## AFI1, ARF3-interacting protein 1 in Saccharomyces cerevisiae [Q99222]

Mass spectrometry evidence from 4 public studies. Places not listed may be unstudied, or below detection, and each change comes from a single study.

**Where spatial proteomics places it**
• cytosol  yeast cells

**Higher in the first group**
• Saccharomyces cerevisiae BY4741 rrp6 deletion cells vs Saccharomyces cerevisiae BY4741 wild-type cells | rrp6 deletion vs wild type, both naive | 2× (n=4)

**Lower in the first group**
• Saccharomyces cerevisiae W303-derived yeast cells | pho81 deletion vs wild type, both under phosphate starvation | 2.3× (n=3)
• Saccharomyces cerevisiae W303-derived yeast cells | atg13 pho81 double deletion vs wild type, both under phosphate starvation | 2.5× (n=3)

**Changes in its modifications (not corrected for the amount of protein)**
• S743 phosphorylation (Q99222): Saccharomyces cerevisiae cells grown in synthetic dextrose complete medium | rapamycin for 1 h vs untreated, in npr1 deletion cells | 1.5× higher (n=3)